## C4BPA (C4b-binding protein alpha chain), Macaca mulatta

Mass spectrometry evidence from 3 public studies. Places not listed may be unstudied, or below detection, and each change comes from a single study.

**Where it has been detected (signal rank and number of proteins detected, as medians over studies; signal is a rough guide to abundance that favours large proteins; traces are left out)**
- femoral vein	#290 of 3300 (1 study)
- aortic arch	#490 of 4800 (1 study)
- cerebrospinal fluid	#240 of 750 (1 study)
- lung	#970 of 6200 (1 study)
- skin of back	#1000 of 5300 (1 study)
- femoral artery	#870 of 3500 (1 study)
- seminal plasma	#610 of 1600 (1 study)
- carotid artery	#1000 of 4500 (1 study)
- liver	#1100 of 4900 (1 study)
- facial skin	#1100 of 3400 (1 study)
- cecum	#1700 of 6500 (1 study)
- kidney	#1600 of 5900 (1 study)
- adrenal gland	#1800 of 7100 (1 study)
- ileocecum	#1600 of 5300 (1 study)
- uterus	#1700 of 4800 (1 study)
- stomach	#2000 of 6600 (1 study)
- thyroid gland	#1700 of 5000 (1 study)
- thymus	#2100 of 6800 (1 study)
- spleen	#2100 of 6400 (1 study)
- heart	#1700 of 3300 (1 study)
- fallopian tube	#2500 of 6400 (1 study)
- duodenum	#2500 of 5900 (1 study)
- pituitary gland	#2900 of 7200 (1 study)
- ovary	#2500 of 4400 (1 study)
- pancreas	#2900 of 5300 (1 study)